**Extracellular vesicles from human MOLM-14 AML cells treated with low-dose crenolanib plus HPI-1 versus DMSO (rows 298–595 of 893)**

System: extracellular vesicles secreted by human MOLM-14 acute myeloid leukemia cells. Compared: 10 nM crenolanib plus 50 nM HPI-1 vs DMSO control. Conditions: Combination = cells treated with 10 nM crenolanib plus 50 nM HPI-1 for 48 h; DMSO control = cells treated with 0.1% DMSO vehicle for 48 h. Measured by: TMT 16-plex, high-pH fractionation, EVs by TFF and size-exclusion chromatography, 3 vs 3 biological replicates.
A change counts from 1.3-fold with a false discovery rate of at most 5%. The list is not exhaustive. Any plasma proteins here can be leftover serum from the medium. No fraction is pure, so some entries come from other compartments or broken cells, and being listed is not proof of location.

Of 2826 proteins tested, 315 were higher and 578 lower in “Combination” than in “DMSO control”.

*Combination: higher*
• HMGB1/HMGB1P1 (High mobility group protein B1) — 1.4×, q=0.0005
• HDAC2 (Histone deacetylase 2) — 1.4×, q=0.0009
• NANS (N-acetylneuraminate-9-phosphate synthase) — 1.4×, q=0.0008
• TPD52L2 (Tumor protein D54) — 1.4×, q=0.0006
• HNRNPL (Heterogeneous nuclear ribonucleoprotein L) — 1.4×, q=0.0008
• STAG2 (Cohesin subunit SA-2) — 1.4×, q=0.0008
• ARHGAP45 (Rho GTPase-activating protein 45) — 1.4×, q=0.0006
• ZNF207 (BUB3-interacting and GLEBS motif-containing protein ZNF207) — 1.4×, q=0.03
• PSMA7 (Proteasome subunit alpha type-7) — 1.4×, q=0.0004
• RPS28 (Small ribosomal subunit protein eS28) — 1.4×, q=0.002
• SNRPB/SNRPN (Small nuclear ribonucleoprotein-associated proteins B and B') — 1.4×, q=0.002
• GDI2 (Rab GDP dissociation inhibitor beta) — 1.4×, q=0.002
• RBBP4 (Histone-binding protein RBBP4) — 1.4×, q=0.0004
• ATG7 (Ubiquitin-like modifier-activating enzyme ATG7) — 1.4×, q=0.001
• ALAD (Delta-aminolevulinic acid dehydratase) — 1.4×, q=0.02
• NOTCH2 (Neurogenic locus notch homolog protein 2) — 1.4×, q=0.002
• SNRPD2 (Small nuclear ribonucleoprotein Sm D2) — 1.4×, q=0.0005
• FAM234A (Protein FAM234A) — 1.4×, q=0.005
• MTA2 (Metastasis-associated protein MTA2) — 1.4×, q=0.0006
• CAPG (Macrophage-capping protein) — 1.4×, q=0.0007
• SNRPA (U1 small nuclear ribonucleoprotein A) — 1.4×, q=0.002
• GLMN (Glomulin) — 1.4×, q=0.001
• BABAM2 (BRISC and BRCA1-A complex member 2) — 1.4×, q=0.005
• GYG1 (Glycogenin-1) — 1.4×, q=0.001
• ACBD3 (Golgi resident protein GCP60) — 1.4×, q=0.003
• SNRPA1 (U2 small nuclear ribonucleoprotein A') — 1.4×, q=0.004
• THRAP3 (Thyroid hormone receptor-associated protein 3) — 1.4×, q=0.002
• GNG5 (Guanine nucleotide-binding protein G(I)/G(S)/G(O) subunit gamma-5) — 1.4×, q=0.01
• DNPEP (Aspartyl aminopeptidase) — 1.4×, q=0.003
• PSMB8 (Proteasome subunit beta type-8) — 1.4×, q=0.002
• LUC7L3 (Luc7-like protein 3) — 1.4×, q=0.01
• NDRG1 (Protein NDRG1) — 1.4×, q=0.009
• COPS4 (COP9 signalosome complex subunit 4) — 1.4×, q=0.004
• PSMB1 (Proteasome subunit beta type-1) — 1.4×, q=0.0006
• ATL2 (Atlastin-2) — 1.4×, q=0.009
• DNM1L (Dynamin-1-like protein) — 1.4×, q=0.002
• DPF2 (Zinc finger protein ubi-d4) — 1.4×, q=0.007
• WDR5 (WD repeat-containing protein 5) — 1.4×, q=0.006
• GALT (Galactose-1-phosphate uridylyltransferase) — 1.4×, q=0.04
• PITPNA (Phosphatidylinositol transfer protein alpha isoform) — 1.4×, q=0.001
• PSME2 (Proteasome activator complex subunit 2) — 1.4×, q=0.004
• IPO11 (Importin-11) — 1.4×, q=0.004
• PPIL3 (Peptidyl-prolyl cis-trans isomerase-like 3) — 1.4×, q=0.008
• ATP2B4 (Plasma membrane calcium-transporting ATPase 4) — 1.4×, q=0.004
• NAGK (N-acetyl-D-glucosamine kinase) — 1.4×, q=0.04
• RAB5A (Ras-related protein Rab-5A) — 1.4×, q=0.002
• CAPN1 (Calpain-1 catalytic subunit) — 1.4×, q=0.0004
• DOP1B (Protein DOP1B) — 1.4×, q=0.007
• CSTF3 (Cleavage stimulation factor subunit 3) — 1.4×, q=0.001
• SMC1A (Structural maintenance of chromosomes protein 1A) — 1.4×, q=0.001
• CAND1 (Cullin-associated NEDD8-dissociated protein 1) — 1.4×, q=0.0008
• ADSL (Adenylosuccinate lyase) — 1.4×, q=0.0008
• ADGRE2 (Adhesion G protein-coupled receptor E2) — 1.4×, q=0.001
• CTBP1 (C-terminal-binding protein 1) — 1.4×, q=0.01
• TKT (Transketolase) — 1.4×, q=0.0006
• METAP2 (Methionine aminopeptidase 2) — 1.4×, q=0.02
• GNAI2 (Guanine nucleotide-binding protein G(i) subunit alpha-2) — 1.4×, q=0.01
• MEAK7 (MTOR-associated protein MEAK7) — 1.4×, q=0.002
• PSMA1 (Proteasome subunit alpha type-1) — 1.4×, q=0.0004
• CYRIB (CYFIP-related Rac1 interactor B) — 1.4×, q=0.003
• PRDX1 (Peroxiredoxin-1) — 1.4×, q=0.001
• PSPH (Phosphoserine phosphatase) — 1.4×, q=0.01
• MTREX (Exosome RNA helicase MTR4) — 1.4×, q=0.001
• TSNAX (Translin-associated protein X) — 1.4×, q=0.001
• PSMB3 (Proteasome subunit beta type-3) — 1.4×, q=0.004
• SRRT (Serrate RNA effector molecule homolog) — 1.4×, q=0.003
• ICAM3 (Intercellular adhesion molecule 3) — 1.4×, q=0.02
• SARS1 (Serine--tRNA ligase, cytoplasmic) — 1.4×, q=0.0008
• FLVCR2 (Choline/ethanolamine transporter FLVCR2) — 1.4×, q=0.005
• ARIH1 (E3 ubiquitin-protein ligase ARIH1) — 1.4×, q=0.006
• OSBP (Oxysterol-binding protein 1) — 1.4×, q=0.0007
• SF3A1 (Splicing factor 3A subunit 1) — 1.4×, q=0.007
• DPYD (Dihydropyrimidine dehydrogenase [NADP(+)]) — 1.4×, q=0.02
• NPEPPS (Puromycin-sensitive aminopeptidase) — 1.4×, q=0.009
• AP1G2 (AP-1 complex subunit gamma-like 2) — 1.4×, q=0.006
• PTER (N-acetyltaurine hydrolase) — 1.4×, q=0.04
• BUB3 (Mitotic checkpoint protein BUB3) — 1.4×, q=0.007
• TRRAP (Transformation/transcription domain-associated protein) — 1.4×, q=0.005
• PAPOLA/PAPOLB (Poly(A) polymerase alpha) — 1.4×, q=0.006
• EEF1G (Elongation factor 1-gamma) — 1.4×, q=0.0005
• CCT6A (T-complex protein 1 subunit zeta) — 1.4×, q=0.0007
• RAB5B (Ras-related protein Rab-5B) — 1.4×, q=0.002
• ABCC4 (ATP-binding cassette sub-family C member 4) — 1.4×, q=0.002
• EMG1 (Ribosomal RNA small subunit methyltransferase NEP1) — 1.4×, q=0.002
• CD101 (Immunoglobulin superfamily member 2) — 1.4×, q=0.003
• FBP1 (Fructose-1,6-bisphosphatase 1) — 1.4×, q=0.02
• HARS1 (Histidine--tRNA ligase, cytoplasmic) — 1.4×, q=0.002
• CCT5 (T-complex protein 1 subunit epsilon) — 1.4×, q=0.002
• VBP1 (Prefoldin subunit 3) — 1.3×, q=0.0009
• GDI1 (Rab GDP dissociation inhibitor alpha) — 1.3×, q=0.01
• ALDH3A2 (Aldehyde dehydrogenase family 3 member A2) — 1.3×, q=0.04
• DHX15 (ATP-dependent RNA helicase DHX15) — 1.3×, q=0.01
• PPP2R2A (Serine/threonine-protein phosphatase 2A 55 kDa regulatory subunit B alpha isoform) — 1.3×, q=0.001
• IMPA1 (Inositol monophosphatase 1) — 1.3×, q=0.002
• TYMP (Thymidine phosphorylase) — 1.3×, q=0.003
• USP7 (Ubiquitin carboxyl-terminal hydrolase 7) — 1.3×, q=0.005
• NAPRT (Nicotinate phosphoribosyltransferase) — 1.3×, q=0.0008
• HNRNPR (Heterogeneous nuclear ribonucleoprotein R) — 1.3×, q=0.001
• GARS1 (Glycine--tRNA ligase) — 1.3×, q=0.002
• PSMB10 (Proteasome subunit beta type-10) — 1.3×, q=0.008
• LMNB1 (Lamin-B1) — 1.3×, q=0.005
• SET/SETSIP (Protein SET) — 1.3×, q=0.001
• DPP8 (Dipeptidyl peptidase 8) — 1.3×, q=0.02
• PACSIN2 (Protein kinase C and casein kinase substrate in neurons protein 2) — 1.3×, q=0.0007
• SCYL1 (N-terminal kinase-like protein) — 1.3×, q=0.008
• ALDH16A1 (Aldehyde dehydrogenase family 16 member A1) — 1.3×, q=0.01
• NUP50 (Nuclear pore complex protein Nup50) — 1.3×, q=0.01
• IDH1 (Isocitrate dehydrogenase [NADP] cytoplasmic) — 1.3×, q=0.002
• CKM (Creatine kinase M-type) — 1.3×, q=0.02
• NME2 (Nucleoside diphosphate kinase B) — 1.3×, q=0.001
• CHMP6 (Charged multivesicular body protein 6) — 1.3×, q=0.003
• NMI (N-myc-interactor) — 1.3×, q=0.02
• STXBP5 (Syntaxin-binding protein 5) — 1.3×, q=0.006
• CBX3 (Chromobox protein homolog 3) — 1.3×, q=0.01
• HPCAL1/HPCA (Hippocalcin-like protein 1) — 1.3×, q=0.008
• ASAH1 (Acid ceramidase) — 1.3×, q=0.008
• CWF19L1 (CWF19-like protein 1) — 1.3×, q=0.01
• XPO1 (Exportin-1) — 1.3×, q=0.0007
• XPO7 (Exportin-7) — 1.3×, q=0.002
• STIM1 (Stromal interaction molecule 1) — 1.3×, q=0.04
• HEBP2 (Heme-binding protein 2) — 1.3×, q=0.007
• PRKAR2A (cAMP-dependent protein kinase type II-alpha regulatory subunit) — 1.3×, q=0.002
• CCT7 (T-complex protein 1 subunit eta) — 1.3×, q=0.003
• ACTL6A (Actin-like protein 6A) — 1.3×, q=0.002
• DBR1 (Lariat debranching enzyme) — 1.3×, q=0.009
• PGM2 (Phosphopentomutase) — 1.3×, q=0.0009
• XRN2 (5'-3' exoribonuclease 2) — 1.3×, q=0.002
• EXOSC6 (Exosome complex component MTR3) — 1.3×, q=0.01
• RAB44 (Ras-related protein Rab-44) — 1.3×, q=0.006
• EIF4A3 (Eukaryotic initiation factor 4A-III) — 1.3×, q=0.002
• IDE (Insulin-degrading enzyme) — 1.3×, q=0.001
• PSMB6 (Proteasome subunit beta type-6) — 1.3×, q=0.001
• PRKACA (cAMP-dependent protein kinase catalytic subunit alpha) — 1.3×, q=0.009
• MON1B (Vacuolar fusion protein MON1 homolog B) — 1.3×, q=0.008
• PRPF19 (Pre-mRNA-processing factor 19) — 1.3×, q=0.004
• PSMA4 (Proteasome subunit alpha type-4) — 1.3×, q=0.0009
• TGOLN2 (Trans-Golgi network integral membrane protein 2) — 1.3×, q=0.003
• XPOT (Exportin-T) — 1.3×, q=0.002
• FRYL (Protein furry homolog-like) — 1.3×, q=0.0008
• DDX39B (Spliceosome RNA helicase DDX39B) — 1.3×, q=0.001
• RHOC (Rho-related GTP-binding protein RhoC) — 1.3×, q=0.006
• FCGRT (IgG receptor FcRn large subunit p51) — 1.3×, q=0.007
• PMM2 (Phosphomannomutase 2) — 1.3×, q=0.003
• UCHL3 (Ubiquitin carboxyl-terminal hydrolase isozyme L3) — 1.3×, q=0.04
• RALB (Ras-related protein Ral-B) — 1.3×, q=0.001
• DPP9 (Dipeptidyl peptidase 9) — 1.3×, q=0.003
• RALA (Ras-related protein Ral-A) — 1.3×, q=0.004
• PGD (6-phosphogluconate dehydrogenase, decarboxylating) — 1.3×, q=0.001
• USP9X (Ubiquitin carboxyl-terminal hydrolase 9X) — 1.3×, q=0.002

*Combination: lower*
• CLEC11A (C-type lectin domain family 11 member A) — 1.9×, q=0.0004
• TXNIP (Thioredoxin-interacting protein) — 1.9×, q=7e-05
• CD81 (CD81 antigen) — 1.9×, q=0.003
• LAT2 (Linker for activation of T-cells family member 2) — 1.9×, q=0.0001
• TEC (Tyrosine-protein kinase Tec) — 1.9×, q=0.0002
• TTK (Dual specificity protein kinase TTK) — 1.9×, q=0.001
• APOBEC3B (DNA dC->dU-editing enzyme APOBEC-3B) — 1.9×, q=0.0003
• ICAM1 (Intercellular adhesion molecule 1) — 1.9×, q=0.0006
• LNX2 (Ligand of Numb protein X 2) — 1.9×, q=0.0006
• HSPG2 (Basement membrane-specific heparan sulfate proteoglycan core protein) — 1.9×, q=8e-05
• MAP4K5 (Mitogen-activated protein kinase kinase kinase kinase 5) — 1.9×, q=0.0009
• PLAU (Urokinase-type plasminogen activator) — 1.9×, q=0.002
• TBC1D15 (TBC1 domain family member 15) — 1.9×, q=8e-05
• DDX3X (ATP-dependent RNA helicase DDX3X) — 1.9×, q=7e-05
• EHD2 (EH domain-containing protein 2) — 1.9×, q=0.0006
• PIK3CA (Phosphatidylinositol 4,5-bisphosphate 3-kinase catalytic subunit alpha isoform) — 1.9×, q=0.0003
• PLEKHB2 (Pleckstrin homology domain-containing family B member 2) — 1.9×, q=0.0003
• DAPK3 (Death-associated protein kinase 3) — 1.9×, q=0.0002
• RPS16 (Small ribosomal subunit protein uS9) — 1.9×, q=0.0002
• BAX (Apoptosis regulator BAX) — 1.9×, q=0.0003
• ANLN (Anillin) — 1.9×, q=0.0001
• ITGA4 (Integrin alpha-4) — 1.9×, q=0.0002
• ATP6AP2 (Renin receptor) — 1.9×, q=0.0006
• CD53 (Leukocyte surface antigen CD53) — 1.9×, q=0.002
• CYP51A1 (Lanosterol 14-alpha demethylase) — 1.9×, q=0.0006
• CDCA8 (Borealin) — 1.9×, q=8e-05
• CASP4 (Caspase-4) — 1.9×, q=0.0002
• GRWD1 (Glutamate-rich WD repeat-containing protein 1) — 1.9×, q=0.005
• HSH2D (Hematopoietic SH2 domain-containing protein) — 1.9×, q=0.0002
• MYL6 (Myosin light polypeptide 6) — 1.9×, q=0.004
• PIK3CB (Phosphatidylinositol 4,5-bisphosphate 3-kinase catalytic subunit beta isoform) — 1.8×, q=0.0004
• PHB1 (Prohibitin 1) — 1.8×, q=0.007
• CEP55 (Centrosomal protein of 55 kDa) — 1.8×, q=7e-05
• DDX19A/DDX19B (ATP-dependent RNA helicase DDX19A) — 1.8×, q=0.0008
• ORAI2 (Protein orai-2) — 1.8×, q=0.002
• BIRC5 (Baculoviral IAP repeat-containing protein 5) — 1.8×, q=0.0009
• CSDE1 (Cold shock domain-containing protein E1) — 1.8×, q=0.0002
• SMC2 (Structural maintenance of chromosomes protein 2) — 1.8×, q=9e-05
• EZR (Ezrin) — 1.8×, q=8e-05
• MYH9 (Myosin-9) — 1.8×, q=7e-05
• CBLB (E3 ubiquitin-protein ligase CBL-B) — 1.8×, q=0.0003
• MYO18A (Unconventional myosin-XVIIIa) — 1.8×, q=0.0002
• MICAL3 ([F-actin]-monooxygenase MICAL3) — 1.8×, q=0.0002
• DLAT (Dihydrolipoyllysine-residue acetyltransferase component of pyruvate dehydrogenase complex, mitochondrial) — 1.8×, q=0.03
• DNAJA1 (DnaJ homolog subfamily A member 1) — 1.8×, q=0.0003
• USP11 (Ubiquitin carboxyl-terminal hydrolase 11) — 1.8×, q=0.001
• GAB3 (GRB2-associated-binding protein 3) — 1.8×, q=9e-05
• GOLGA8N/GOLGA8O/GOLGA8R/… (Golgin subfamily A member 8N) — 1.8×, q=0.0003
• PI4KA (Phosphatidylinositol 4-kinase alpha) — 1.8×, q=0.0001
• RASGRP2 (RAS guanyl-releasing protein 2) — 1.8×, q=0.0005
• PDXDC1/PDXDC2P (Pyridoxal-dependent decarboxylase domain-containing protein 1) — 1.8×, q=0.001
• PPP1R18 (Phostensin) — 1.8×, q=0.0001
• SMC4 (Structural maintenance of chromosomes protein 4) — 1.8×, q=0.0003
• RPL5 (Large ribosomal subunit protein uL18) — 1.8×, q=0.002
• ACSL4 (Long-chain-fatty-acid--CoA ligase 4) — 1.8×, q=8e-05
• CRKL (Crk-like protein) — 1.8×, q=0.0002
• TRMT112 (Multifunctional methyltransferase subunit TRM112-like protein) — 1.8×, q=0.005
• CDK1 (Cyclin-dependent kinase 1) — 1.8×, q=0.0002
• SLC39A14 (Metal cation symporter ZIP14) — 1.8×, q=0.009
• FXR2 (RNA-binding protein FXR2) — 1.8×, q=0.0006
• FLT3 (Receptor-type tyrosine-protein kinase FLT3) — 1.8×, q=0.0006
• SNUPN (Snurportin-1) — 1.8×, q=0.0004
• CHMP1A (Charged multivesicular body protein 1a) — 1.8×, q=0.001
• TTYH3 (Protein tweety homolog 3) — 1.8×, q=0.0002
• IGSF8 (Immunoglobulin superfamily member 8) — 1.8×, q=0.0002
• PAG1 (Phosphoprotein associated with glycosphingolipid-enriched microdomains 1) — 1.8×, q=0.0001
• MITD1 (MIT domain-containing protein 1) — 1.7×, q=0.0008
• VIM (Vimentin) — 1.7×, q=0.001
• DEF6 (Differentially expressed in FDCP 6 homolog) — 1.7×, q=0.0003
• INCENP (Inner centromere protein) — 1.7×, q=0.0001
• ASCC3 (Activating signal cointegrator 1 complex subunit 3) — 1.7×, q=0.01
• METAP1 (Methionine aminopeptidase 1) — 1.7×, q=0.0004
• NDUFB6 (NADH dehydrogenase [ubiquinone] 1 beta subcomplex subunit 6) — 1.7×, q=0.01
• VPS37B (Vacuolar protein sorting-associated protein 37B) — 1.7×, q=0.0005
• SLC2A1 (Solute carrier family 2, facilitated glucose transporter member 1) — 1.7×, q=0.0001
• SPRY2 (Protein sprouty homolog 2) — 1.7×, q=0.004
• CHST14 (Carbohydrate sulfotransferase 14) — 1.7×, q=0.0005
• CPNE8/CPNE5 (Copine-8) — 1.7×, q=0.0001
• LYN (Tyrosine-protein kinase Lyn) — 1.7×, q=0.0003
• MINK1 (Misshapen-like kinase 1) — 1.7×, q=0.0003
• PTPRE (Receptor-type tyrosine-protein phosphatase epsilon) — 1.7×, q=0.0002
• GPRC5C (G-protein coupled receptor family C group 5 member C) — 1.7×, q=0.0005
• TYK2 (Non-receptor tyrosine-protein kinase TYK2) — 1.7×, q=0.0004
• RPL8 (Large ribosomal subunit protein uL2) — 1.7×, q=0.003
• FCER1G (High affinity immunoglobulin epsilon receptor subunit gamma) — 1.7×, q=8e-05
• ARRB2 (Beta-arrestin-2) — 1.7×, q=0.0006
• SSBP1 (Single-stranded DNA-binding protein, mitochondrial) — 1.7×, q=0.006
• TLN2 (Talin-2) — 1.7×, q=0.001
• MYO1B (Unconventional myosin-Ib) — 1.7×, q=0.002
• ATP6V0A2 (V-type proton ATPase 116 kDa subunit a 2) — 1.7×, q=0.0009
• PPP1R12A (Protein phosphatase 1 regulatory subunit 12A) — 1.7×, q=8e-05
• PIK3CD (Phosphatidylinositol 4,5-bisphosphate 3-kinase catalytic subunit delta isoform) — 1.7×, q=0.0004
• CHMP1B (Charged multivesicular body protein 1b) — 1.7×, q=0.003
• NHERF2 (Na(+)/H(+) exchange regulatory cofactor NHE-RF2) — 1.7×, q=0.0003
• DOCK4 (Dedicator of cytokinesis protein 4) — 1.7×, q=0.002
• PPP2R1B (Serine/threonine-protein phosphatase 2A 65 kDa regulatory subunit A beta isoform) — 1.7×, q=0.003
• LYZ (Lysozyme C) — 1.7×, q=0.009
• VPS4A (Vacuolar protein sorting-associated protein 4A) — 1.7×, q=0.0002
• AACS (Acetoacetyl-CoA synthetase) — 1.7×, q=0.0005
• CDK2 (Cyclin-dependent kinase 2) — 1.7×, q=0.0003
• SYNGR1 (Synaptogyrin-1) — 1.7×, q=0.0002
• SLC25A3 (Solute carrier family 25 member 3) — 1.7×, q=0.02
• ARAP1 (Arf-GAP with Rho-GAP domain, ANK repeat and PH domain-containing protein 1) — 1.7×, q=0.0003
• CST3 (Cystatin-C) — 1.7×, q=0.002
• EIF4B (Eukaryotic translation initiation factor 4B) — 1.7×, q=0.001
• RPS24 (Small ribosomal subunit protein eS24) — 1.7×, q=0.0006
• STK25 (Serine/threonine-protein kinase 25) — 1.7×, q=0.0003
• JAK1 (Tyrosine-protein kinase JAK1) — 1.7×, q=0.0002
• SDCBP (Syntenin-1) — 1.7×, q=0.0003
• CD37 (Leukocyte antigen CD37) — 1.7×, q=0.001
• TM9SF4 (Transmembrane 9 superfamily member 4) — 1.7×, q=0.0002
• CSNK1G2/CSNK1G3/CSNK1G1 (Casein kinase I isoform gamma-2) — 1.7×, q=0.0003
• LUZP1 (Leucine zipper protein 1) — 1.7×, q=0.0002
• UQCRC1 (Cytochrome b-c1 complex subunit 1, mitochondrial) — 1.7×, q=0.02
• RPL26/RPL26L1 (Large ribosomal subunit protein uL24) — 1.7×, q=0.0008
• CSNK1A1/CSNK1A1L (Casein kinase I isoform alpha) — 1.7×, q=0.002
• EIF1B/EIF1 (Eukaryotic translation initiation factor 1b) — 1.7×, q=0.0006
• ICAM2 (Intercellular adhesion molecule 2) — 1.7×, q=0.0006
• VAMP7 (Vesicle-associated membrane protein 7) — 1.7×, q=0.0004
• KIF20A (Kinesin-like protein KIF20A) — 1.7×, q=0.0001
• LRPPRC (Leucine-rich PPR motif-containing protein, mitochondrial) — 1.6×, q=0.007
• CSPG4 (Chondroitin sulfate proteoglycan 4) — 1.6×, q=0.0003
• C1QBP (Complement component 1 Q subcomponent-binding protein, mitochondrial) — 1.6×, q=0.01
• SNX3 (Sorting nexin-3) — 1.6×, q=0.0001
• TUBB (Tubulin beta chain) — 1.6×, q=0.0005
• TELO2 (Telomere length regulation protein TEL2 homolog) — 1.6×, q=0.0004
• SLC38A1 (Sodium-coupled neutral amino acid symporter 1) — 1.6×, q=0.0001
• ARHGAP4 (Rho GTPase-activating protein 4) — 1.6×, q=0.0002
• CHMP4B (Charged multivesicular body protein 4b) — 1.6×, q=0.005
• GNA12 (Guanine nucleotide-binding protein subunit alpha-12) — 1.6×, q=0.003
• SRPK1 (SRSF protein kinase 1) — 1.6×, q=0.009
• RASA3 (Ras GTPase-activating protein 3) — 1.6×, q=0.0002
• UQCRC2 (Cytochrome b-c1 complex subunit 2, mitochondrial) — 1.6×, q=0.02
• PMVK (Phosphomevalonate kinase) — 1.6×, q=0.0003
• STX11 (Syntaxin-11) — 1.6×, q=0.0009
• KPNA3 (Importin subunit alpha-4) — 1.6×, q=0.0002
• RPL37A (Large ribosomal subunit protein eL43) — 1.6×, q=0.005
• HADHA (Trifunctional enzyme subunit alpha, mitochondrial) — 1.6×, q=0.01
• TRIP13 (Pachytene checkpoint protein 2 homolog) — 1.6×, q=0.005
• DNAJA4 (DnaJ homolog subfamily A member 4) — 1.6×, q=0.0008
• EIF4G2 (Eukaryotic translation initiation factor 4 gamma 2) — 1.6×, q=0.0002
• RDX (Radixin) — 1.6×, q=0.001
• TRIM35 (E3 ubiquitin-protein ligase TRIM35) — 1.6×, q=0.004
• SHTN1 (Shootin-1) — 1.6×, q=0.003
• PPP1R16A (Protein phosphatase 1 regulatory subunit 16A) — 1.6×, q=0.002
• GAREM1 (GRB2-associated and regulator of MAPK protein 1) — 1.6×, q=0.003
• GAS6 (Growth arrest-specific protein 6) — 1.6×, q=0.0008
• SLC25A5 (ADP/ATP translocase 2) — 1.6×, q=0.03
• MCEMP1 (Mast cell-expressed membrane protein 1) — 1.6×, q=0.0007